**Polar metabolites in serum of male Swiss Webster mice mono-colonized with Citrobacter portucalensis**

Germ-free Swiss Webster mice were given a single gut bacterium, Citrobacter portucalensis, a facultatively anaerobic enterobacterium. Nine days later, serum was collected and analysed by HILIC LC-MS in positive mode, with identities assigned from a library of standards.

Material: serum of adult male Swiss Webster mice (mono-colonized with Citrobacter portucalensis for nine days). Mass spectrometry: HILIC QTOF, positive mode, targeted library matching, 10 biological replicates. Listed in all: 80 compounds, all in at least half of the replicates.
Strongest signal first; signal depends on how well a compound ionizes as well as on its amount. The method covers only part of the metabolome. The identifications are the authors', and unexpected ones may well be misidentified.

* Betaine
* Glycerophosphocholine
* Choline; seen in 5 of 10
* Acetylcarnitine
* Creatine
* Creatinine
* Trigonelline
* Arginine
* Lysine
* Leucine or Norleucine; seen in 5 of 10
* Allo-isoleucine or Isoleucine
* Phenylalanine
* Carnitine; seen in 5 of 10
* Glutamine
* Histidine
* Alanine
* Methionine
* N6,N6,N6-Trimethyllysine
* Citrulline
* 1-Methylnicotinamide
* Nicotinamide; seen in 5 of 10
* 4-Guanidinobutanoic acid; seen in 5 of 10
* Tryptophan
* Ornithine
* Threonine; seen in 5 of 10
* MG 18:1
* Serotonin
* Deoxycarnitine; seen in 5 of 10
* Cytosine
* 1-Methylguanidine; seen in 5 of 10
* Putrescine
* Glycine; seen in 5 of 10
* Spermine; seen in 5 of 10
* Serine
* Octanoylglycine
* Glutamic acid; seen in 5 of 10
* Trimethylamine N-oxide; seen in 5 of 10
* 3-Hydroxyphenylacetic acid; seen in 5 of 10
* Histamine
* Taurine; seen in 5 of 10
* Deoxycytidine
* Thiamine; seen in 5 of 10
* Asparagine
* Cytidine; seen in 5 of 10
* Allothreonine or Homoserine; seen in 5 of 10
* Adipic acid
* Arabitol
* N-Acetyllysine
* Tyrosine; seen in 5 of 10
* Homocitrulline; seen in 5 of 10
* 2-Aminoadipic acid; seen in 5 of 10
* Linolenic acid; seen in 5 of 10
* Suberic acid; seen in 5 of 10
* Kynurenine; seen in 5 of 10
* N-Methyl-aspartic acid; seen in 5 of 10
* Catechol
* N-Acetylputrescine; seen in 5 of 10
* Hypotaurine; seen in 5 of 10
* 3,5-Dimethoxyphenol
* Kynurenic acid; seen in 5 of 10
* Agmatine; seen in 5 of 10
* 3-Chlorotyrosine; seen in 5 of 10
* S-Adenosylhomocysteine; seen in 5 of 10
* Aspartic acid; seen in 5 of 10
* 3-(4-Hydroxyphenyl)propionic acid or Methyl 4-hydroxyphenylacetate; seen in 5 of 10
* 3-Hydroxyanthranilic acid or Salicylhydroxamic acid; seen in 5 of 10
* Sorbic acid; seen in 5 of 10
* 5-Hydroxylysine; seen in 5 of 10
* Carnosine; seen in 5 of 10
* Taurocholic acid; seen in 5 of 10
* Riboflavin; seen in 5 of 10
* Tricarballylic acid; seen in 5 of 10
* Hypoxanthine; seen in 5 of 10
* Cystathionine; seen in 5 of 10
* Raffinose; seen in 5 of 10
* Ophthalmic acid; seen in 5 of 10
* Inosine; seen in 5 of 10
* Diethyl succinate; seen in 5 of 10
* Tauroursodeoxycholic acid; seen in 5 of 10
* Xanthurenic acid; seen in 5 of 10

The top of the list is a set of quaternary amines and related compounds: betaine, glycerophosphocholine, choline and acetylcarnitine, together with creatine and creatinine. Nicotinamide and 1-methylnicotinamide represent vitamin B3 metabolism.